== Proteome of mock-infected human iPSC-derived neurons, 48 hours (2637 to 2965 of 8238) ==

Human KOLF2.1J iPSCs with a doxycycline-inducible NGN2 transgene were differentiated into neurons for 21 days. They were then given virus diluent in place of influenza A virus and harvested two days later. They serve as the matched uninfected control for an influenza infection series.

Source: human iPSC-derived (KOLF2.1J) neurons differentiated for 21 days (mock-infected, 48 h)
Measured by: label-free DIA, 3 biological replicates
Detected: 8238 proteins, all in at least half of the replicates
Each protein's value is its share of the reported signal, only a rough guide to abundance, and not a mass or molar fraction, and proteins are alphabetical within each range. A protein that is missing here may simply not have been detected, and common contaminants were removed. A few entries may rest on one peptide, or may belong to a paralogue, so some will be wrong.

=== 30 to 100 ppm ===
ABCA3 (Phospholipid-transporting ATPase ABCA3); ABCB7 (Iron-sulfur clusters transporter ABCB7, mitochondrial); ADGRL2 (Adhesion G protein-coupled receptor L2); AGO4/AGO2/AGO1/… (Protein argonaute-4); AHCYL1 (S-adenosylhomocysteine hydrolase-like protein 1); ALG9 (Alpha-1,2-mannosyltransferase ALG9); AMER2 (APC membrane recruitment protein 2); ANKRD13A (Ankyrin repeat domain-containing protein 13A); APBA1/APBA2 (Amyloid-beta A4 precursor protein-binding family A member 1); APPL1 (DCC-interacting protein 13-alpha).
ARIH2 (E3 ubiquitin-protein ligase ARIH2); ARL15 (ADP-ribosylation factor-like protein 15); ARMT1 (Damage-control phosphatase ARMT1); ASRGL1 (Isoaspartyl peptidase/L-asparaginase); ATG7 (Ubiquitin-like modifier-activating enzyme ATG7); ATP2B2 (Plasma membrane calcium-transporting ATPase 2); ATPAF2 (ATP synthase mitochondrial F1 complex assembly factor 2); B3GAT2/B3GAT3 (Galactosylgalactosylxylosylprotein 3-beta-glucuronosyltransferase 2); BAG1 (BAG family molecular chaperone regulator 1); BAG5 (BAG family molecular chaperone regulator 5).
BANF1 (Barrier-to-autointegration factor); C2CD4C (C2 calcium-dependent domain-containing protein 4C); CBARP (Voltage-dependent calcium channel beta subunit-associated regulatory protein); CDC42EP4 (Cdc42 effector protein 4); CHAMP1 (Chromosome alignment-maintaining phosphoprotein 1); CHML (Rab proteins geranylgeranyltransferase component A 2); CLINT1 (Clathrin interactor 1); CLPTM1L (Lipid scramblase CLPTM1L); CLTCL1 (Clathrin heavy chain 2); CNPY2 (Protein canopy homolog 2).
CNTN5 (Contactin-5); COA7 (Cytochrome c oxidase assembly factor 7); COG6 (Conserved oligomeric Golgi complex subunit 6); CTSL (Procathepsin L); DCBLD2 (Discoidin, CUB and LCCL domain-containing protein 2); DCUN1D2/DCUN1D1 (DCN1-like protein 2); DIS3 (Exosome complex exonuclease RRP44); DOCK11 (Dedicator of cytokinesis protein 11); DRG2 (Developmentally-regulated GTP-binding protein 2); EFL1 (Elongation factor-like GTPase 1).
EFR3B (Protein EFR3 homolog B); EIF1B/EIF1 (Eukaryotic translation initiation factor 1b); EIF2AK2 (Interferon-induced, double-stranded RNA-activated protein kinase); ELP1 (Elongator complex protein 1); EMC2 (ER membrane protein complex subunit 2); ERG28 (Ergosterol biosynthetic protein 28 homolog); ERH (Enhancer of rudimentary homolog); ERLIN1 (Erlin-1); FAM120B (Constitutive coactivator of peroxisome proliferator-activated receptor gamma); FAM3C (Protein FAM3C).
FBXL16 (F-box/LRR-repeat protein 16); FDXR (NADPH:adrenodoxin oxidoreductase, mitochondrial); FIP1L1 (Pre-mRNA 3'-end-processing factor FIP1); G6PC3 (Glucose-6-phosphatase 3); GABBR1 (Gamma-aminobutyric acid type B receptor subunit 1); GCLC (Glutamate--cysteine ligase catalytic subunit); GFOD1 (Glucose-fructose oxidoreductase domain-containing protein 1); GIGYF2 (GRB10-interacting GYF protein 2); GLUL (Glutamine synthetase); GMPPA (Mannose-1-phosphate guanylyltransferase regulatory subunit alpha).
GRM2 (Metabotropic glutamate receptor 2); GRSF1 (G-rich sequence factor 1); GRWD1 (Glutamate-rich WD repeat-containing protein 1); HERVK_113/ERVK-19/ERVK-11/… (Endogenous retrovirus group K member 113 Pol protein); HEXA (Beta-hexosaminidase subunit alpha); IAH1 (Isoamyl acetate-hydrolyzing esterase 1 homolog); IFIT5 (Interferon-induced protein with tetratricopeptide repeats 5); ILK (Scaffold protein ILK); ITGA9 (Integrin alpha-9); KCMF1 (E3 ubiquitin-protein ligase KCMF1).
KLC4 (Kinesin light chain 4); KLHL42 (Kelch-like protein 42); KSR2/KSR1 (Kinase suppressor of Ras 2); LGMN (Legumain); LIG3 (DNA ligase 3); LIN7A (Protein lin-7 homolog A); LMAN2L (VIP36-like protein); LSM1 (U6 snRNA-associated Sm-like protein LSm1); LSM7 (U6 snRNA-associated Sm-like protein LSm7); LYRM7 (Complex III assembly factor LYRM7).
LYSMD1/LYSMD2 (LysM and putative peptidoglycan-binding domain-containing protein 1); MAGI1 (Membrane-associated guanylate kinase, WW and PDZ domain-containing protein 1); MBOAT7 (Membrane-bound acylglycerophosphatidylinositol O-acyltransferase MBOAT7); MDGA1 (MAM domain-containing glycosylphosphatidylinositol anchor protein 1); MECR (Enoyl-[acyl-carrier-protein] reductase, mitochondrial); MEST (Mesoderm-specific transcript homolog protein); METAP2 (Methionine aminopeptidase 2); MFGE8 (Lactadherin); MGST1 (Microsomal glutathione S-transferase 1); MICALL1 (MICAL-like protein 1).
MINPP1 (Multiple inositol polyphosphate phosphatase 1); MPRIP (Myosin phosphatase Rho-interacting protein); MROH1 (Maestro heat-like repeat-containing protein family member 1); MRPL14 (Large ribosomal subunit protein uL14m); MRPL21 (Large ribosomal subunit protein bL21m); MRPL54 (Large ribosomal subunit protein mL54); MRPS14 (Small ribosomal subunit protein uS14m); MRPS2 (Small ribosomal subunit protein uS2m); MSH6 (DNA mismatch repair protein Msh6); NBAS (NBAS subunit of NRZ tethering complex).
NCK1 (SH2/SH3 adapter protein NCK1); NHP2 (H/ACA ribonucleoprotein complex subunit 2); NISCH (Nischarin); NKIRAS2 (NF-kappa-B inhibitor-interacting Ras-like protein 2); NOL9 (Polynucleotide 5'-hydroxyl-kinase NOL9); NUP205 (Nuclear pore complex protein Nup205); OCIAD1 (OCIA domain-containing protein 1); OSBPL6 (Oxysterol-binding protein-related protein 6); OSGEP (tRNA N6-adenosine threonylcarbamoyltransferase); PACS2 (Phosphofurin acidic cluster sorting protein 2).
PALM (Paralemmin-1); PCDHB3/PCDHB2 (Protocadherin beta-3); PCNA (Proliferating cell nuclear antigen); PCNP (PEST proteolytic signal-containing nuclear protein); PDCD2L (Programmed cell death protein 2-like); PDE10A (cAMP and cAMP-inhibited cGMP 3',5'-cyclic phosphodiesterase 10A); PDE4B (3',5'-cyclic-AMP phosphodiesterase 4B); PDK1 ([Pyruvate dehydrogenase (acetyl-transferring)] kinase isozyme 1, mitochondrial); PDPR (Pyruvate dehydrogenase phosphatase regulatory subunit, mitochondrial); PELO (Protein pelota homolog).
PICK1 (PRKCA-binding protein); PIGU (GPI-anchor transamidase component PIGU); PIK3C2B (Phosphatidylinositol 4-phosphate 3-kinase C2 domain-containing subunit beta); PLA2G15 (Lysosomal phospholipase A and acyltransferase); PLEKHD1 (Pleckstrin homology domain-containing family D member 1); PLGRKT (Plasminogen receptor (KT)); PLPP6 (Polyisoprenoid diphosphate/phosphate phosphohydrolase PLPP6); PPIG (Peptidyl-prolyl cis-trans isomerase G); PPM1F (Protein phosphatase 1F); PPP1R1A (Protein phosphatase 1 regulatory subunit 1A).
PRPSAP1 (Phosphoribosyl pyrophosphate synthase-associated protein 1); PRRT2 (Proline-rich transmembrane protein 2); PRTFDC1 (Phosphoribosyltransferase domain-containing protein 1); PRXL2B (Prostamide/prostaglandin F synthase); PTEN (Phosphatidylinositol 3,4,5-trisphosphate 3-phosphatase and dual-specificity protein phosphatase PTEN); PTK2 (Focal adhesion kinase 1); PTS (6-pyruvoyl tetrahydrobiopterin synthase); PXN (Paxillin); PYCR2 (Pyrroline-5-carboxylate reductase 2); QTRT1 (Queuine tRNA-ribosyltransferase catalytic subunit 1).
R3HCC1 (R3H and coiled-coil domain-containing protein 1); RAI14 (Ankycorbin); RAPGEF3/RAPGEF4 (Rap guanine nucleotide exchange factor 3); RAPGEF6 (Rap guanine nucleotide exchange factor 6); RECQL (ATP-dependent DNA helicase Q1); RHOT2 (Mitochondrial Rho GTPase 2); RMC1 (Regulator of MON1-CCZ1 complex); RMND1 (Required for meiotic nuclear division protein 1 homolog); RPA2 (Replication protein A 32 kDa subunit); RPL37AP8/RPL37A (Putative ribosomal protein eL43-like).
RPRD1A (Regulation of nuclear pre-mRNA domain-containing protein 1A); RTL8B/RTL8A/RTL8C (Retrotransposon Gag-like protein 8B); RUNDC3B (RUN domain-containing protein 3B); SCRIB (Protein scribble homolog); SCRN3 (Secernin-3); SEC23IP (SEC23-interacting protein); SEMA6D (Semaphorin-6D); SERPINI1 (Neuroserpin); SHPRH (E3 ubiquitin-protein ligase SHPRH); SKIC2 (Superkiller complex protein 2).
SLC39A10 (Zinc transporter ZIP10); SLC44A2 (Choline transporter-like protein 2); SLC8A1 (Sodium/calcium exchanger 1); SNRPB2 (U2 small nuclear ribonucleoprotein B''); SNX17 (Sorting nexin-17); SORBS2 (Sorbin and SH3 domain-containing protein 2); SORT1 (Sortilin); SPG7 (Mitochondrial inner membrane m-AAA protease component paraplegin); SQLE (Squalene monooxygenase); SRPK2 (SRSF protein kinase 2).
SRSF12 (Serine/arginine-rich splicing factor 12); SUOX (Sulfite oxidase, mitochondrial); SUPV3L1 (ATP-dependent RNA helicase SUPV3L1, mitochondrial); SVBP (Small vasohibin-binding protein); TAOK2/TAOK1 (Serine/threonine-protein kinase TAO2); TBC1D9B (TBC1 domain family member 9B); TBCK (TBC domain-containing protein kinase-like protein); TCF25 (Ribosome quality control complex subunit TCF25); TCP11L1 (T-complex protein 11-like protein 1); TDRKH (Tudor and KH domain-containing protein).
TECTA (Alpha-tectorin); TIA1 (Cytotoxic granule associated RNA binding protein TIA1); TJP1 (Tight junction protein 1); TMEM128 (Transmembrane protein 128); TMEM132E (Transmembrane protein 132E); TMEM178B (Transmembrane protein 178B); TOM1 (Target of Myb1 membrane trafficking protein); TRAPPC2L (Trafficking protein particle complex subunit 2-like protein); TSC2 (Tuberin); TXNL4A (Thioredoxin-like protein 4A).
U2SURP (U2 snRNP-associated SURP motif-containing protein); UBE2G1 (Ubiquitin-conjugating enzyme E2 G1); UBTF (Nucleolar transcription factor 1); UGDH (UDP-glucose 6-dehydrogenase); USP12 (Ubiquitin carboxyl-terminal hydrolase 12); USP32 (Ubiquitin carboxyl-terminal hydrolase 32); VKORC1 (Vitamin K epoxide reductase complex subunit 1); VMA21 (Vacuolar ATPase assembly integral membrane protein VMA21); VPS8 (Vacuolar protein sorting-associated protein 8 homolog); WASF3 (Actin-binding protein WASF3).
WBP11 (WW domain-binding protein 11); WDFY1 (WD repeat and FYVE domain-containing protein 1); WDFY3 (WD repeat and FYVE domain-containing protein 3); WDR13 (WD repeat-containing protein 13); WDR26 (WD repeat-containing protein 26); XKR7 (XK-related protein 7); XRN2 (5'-3' exoribonuclease 2); ZNF326 (DBIRD complex subunit ZNF326); ZRANB2 (Zinc finger Ran-binding domain-containing protein 2).

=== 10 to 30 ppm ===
AARS2 (Alanine--tRNA ligase, mitochondrial); ABCF2 (ATP-binding cassette sub-family F member 2); ACO1 (Cytoplasmic aconitate hydratase); ACOT8 (Acyl-coenzyme A thioesterase 8); ACTN2 (Alpha-actinin-2); ACTR3B/ACTR3C (Actin-related protein 3B); ADGRL3 (Adhesion G protein-coupled receptor L3); AKAP8L (A-kinase anchor protein 8-like); ALAD (Delta-aminolevulinic acid dehydratase); ALK (ALK tyrosine kinase receptor); ARHGEF11 (Rho guanine nucleotide exchange factor 11); ARHGEF2 (Rho guanine nucleotide exchange factor 2); ARMC8 (Armadillo repeat-containing protein 8); BAIAP2 (BAR/IMD domain-containing adapter protein 2); BAZ1B (Tyrosine-protein kinase BAZ1B); BCL2L13 (Bcl-2-like protein 13).
BLVRB (Flavin reductase (NADPH)); BPNT2 (Golgi-resident adenosine 3',5'-bisphosphate 3'-phosphatase); CAMLG (Guided entry of tail-anchored proteins factor CAMLG); CCDC22 (Coiled-coil domain-containing protein 22); CCDC88A (Girdin); CCDC92 (Coiled-coil domain-containing protein 92); CHCHD6 (MICOS complex subunit MIC25); CLDN6 (Claudin-6); CLPX (ATP-dependent clpX-like chaperone, mitochondrial); CNNM2 (Metal transporter CNNM2); COPS7A (COP9 signalosome complex subunit 7a); COX5A (Cytochrome c oxidase subunit 5A, mitochondrial); CPSF3 (Cleavage and polyadenylation specificity factor subunit 3); CUL4A (Cullin-4A); CYRIA (CYFIP-related Rac1 interactor A); DNAJC7 (DnaJ homolog subfamily C member 7).
EML2 (Echinoderm microtubule-associated protein-like 2); EPHB1 (Ephrin type-B receptor 1); EXD2 (Exonuclease 3'-5' domain-containing protein 2); FMC1 (Protein FMC1 homolog); GABBR2 (Gamma-aminobutyric acid type B receptor subunit 2); GABRB3 (Gamma-aminobutyric acid receptor subunit beta-3); GPM6A (Neuronal membrane glycoprotein M6-a); GRPEL1 (GrpE protein homolog 1, mitochondrial); HDHD3 (Haloacid dehalogenase-like hydrolase domain-containing protein 3); HOMER1 (Homer protein homolog 1); IDE (Insulin-degrading enzyme); IGBP1 (Immunoglobulin-binding protein 1); ITM2C (Integral membrane protein 2C); ITPK1 (Inositol-tetrakisphosphate 1-kinase); KALRN (Kalirin); KBTBD6/KBTBD7 (Kelch repeat and BTB domain-containing protein 6).
KDM3B (Lysine-specific demethylase 3B); KIF16B (Kinesin-like protein KIF16B); LPCAT4 (Lysophospholipid acyltransferase LPCAT4); LPGAT1 (Acyl-CoA:lysophosphatidylglycerol acyltransferase 1); MAT1A (S-adenosylmethionine synthase isoform type-1); MCU (Calcium uniporter protein, mitochondrial); MEX3B/MEX3C/MEX3D/… (RNA-binding protein MEX3B); MICAL3 ([F-actin]-monooxygenase MICAL3); MLYCD (Malonyl-CoA decarboxylase, mitochondrial); MMAB (Corrinoid adenosyltransferase MMAB); MT-ND4 (NADH-ubiquinone oxidoreductase chain 4); MTA1 (Metastasis-associated protein MTA1); MTA2 (Metastasis-associated protein MTA2); MTHFD2 (Bifunctional methylenetetrahydrofolate dehydrogenase/cyclohydrolase, mitochondrial); MTREX (Exosome RNA helicase MTR4); MTX1 (Metaxin-1).
NAA35 (N-alpha-acetyltransferase 35, NatC auxiliary subunit); NLGN3 (Neuroligin-3); NTMT1 (N-terminal Xaa-Pro-Lys N-methyltransferase 1); NUDT14 (Uridine diphosphate glucose pyrophosphatase NUDT14); NUP107 (Nuclear pore complex protein Nup107); NUP98 (Nuclear pore complex protein Nup98-Nup96); PARD6B/PARD6G (Partitioning defective 6 homolog beta); PCYT1A (Choline-phosphate cytidylyltransferase A); PDCL (Phosducin-like protein); PDZRN3 (E3 ubiquitin-protein ligase PDZRN3); PEX5L (PEX5-related protein); PFDN1 (Prefoldin subunit 1); PFDN2 (Prefoldin subunit 2); PI4KA (Phosphatidylinositol 4-kinase alpha); PIP4P1 (Type 1 phosphatidylinositol 4,5-bisphosphate 4-phosphatase); PITPNM2 (Membrane-associated phosphatidylinositol transfer protein 2).
PPP6R2 (Serine/threonine-protein phosphatase 6 regulatory subunit 2); PRDX4 (Peroxiredoxin-4); PRKAA2 (5'-AMP-activated protein kinase catalytic subunit alpha-2); PRRC2A (Protein PRRC2A); PSMD10 (26S proteasome non-ATPase regulatory subunit 10); PTBP3/PTBP1 (Polypyrimidine tract-binding protein 3); PTPRA (Receptor-type tyrosine-protein phosphatase alpha); RABGEF1 (Rab5 GDP/GTP exchange factor); RIMS3 (Regulating synaptic membrane exocytosis protein 3); RIPOR1 (Rho family-interacting cell polarization regulator 1); RPRD1B (Regulation of nuclear pre-mRNA domain-containing protein 1B); RRAGC (Ras-related GTP-binding protein C); RRP12 (RRP12-like protein); SCG2 (Secretogranin-2); SERINC3 (Serine incorporator 3); SERPINB6/SERPINB8 (Serpin B6).
SGPL1 (Sphingosine-1-phosphate lyase 1); SH3GL2 (Endophilin-A1); SHANK2 (SH3 and multiple ankyrin repeat domains protein 2); SLC25A14 (Brain mitochondrial carrier protein 1); SMARCD1 (SWI/SNF-related matrix-associated actin-dependent regulator of chromatin subfamily D member 1); SNW1 (SNW domain-containing protein 1); SPAG9 (C-Jun-amino-terminal kinase-interacting protein 4); SPCS1 (Signal peptidase complex subunit 1); SUN2 (SUN domain-containing protein 2); SYT3 (Synaptotagmin-3); TAB1 (TGF-beta-activated kinase 1 and MAP3K7-binding protein 1); TBPL1 (TATA box-binding protein-like 1); THNSL1 (Threonine synthase-like 1); TIMM23B/TIMM23 (Mitochondrial import inner membrane translocase subunit Tim23B); TIMMDC1 (Complex I assembly factor TIMMDC1, mitochondrial); TOM1L2 (TOM1-like protein 2).
TRAPPC2B/TRAPPC2 (Trafficking protein particle complex subunit 2B); TRAPPC9 (Trafficking protein particle complex subunit 9); TXNRD2 (Thioredoxin reductase 2, mitochondrial); UBR1 (E3 ubiquitin-protein ligase UBR1); ULK3 (Serine/threonine-protein kinase ULK3); VPS50 (Syndetin); VPS52 (Vacuolar protein sorting-associated protein 52 homolog); YARS2 (Tyrosine--tRNA ligase, mitochondrial).